## Uncharacterized membrane protein C61.05 (SPCC61.05), Schizosaccharomyces pombe

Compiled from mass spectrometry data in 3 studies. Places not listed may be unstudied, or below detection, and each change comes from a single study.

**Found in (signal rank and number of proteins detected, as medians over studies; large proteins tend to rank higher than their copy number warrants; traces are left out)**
- cultured cells; #2200 of 3600 (1 study)

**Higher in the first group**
- Schizosaccharomyces pombe whole-cell lysates; phosphate-free medium for 4 h vs before starvation: 1.8-fold
- Schizosaccharomyces pombe whole-cell lysates; phosphate-free medium for 8 h vs before starvation: 2-fold
- Schizosaccharomyces pombe whole-cell lysates; phosphate-free medium for 12 h vs before starvation: 2.1-fold
- Schizosaccharomyces pombe whole-cell lysates; phosphate-free medium for 24 h vs before starvation: 1.9-fold
- culture medium of Schizosaccharomyces pombe cells grown in defined synthetic medium for 12 h; phosphate starvation for 12 h vs phosphate-replete medium: 7.3-fold (n=3)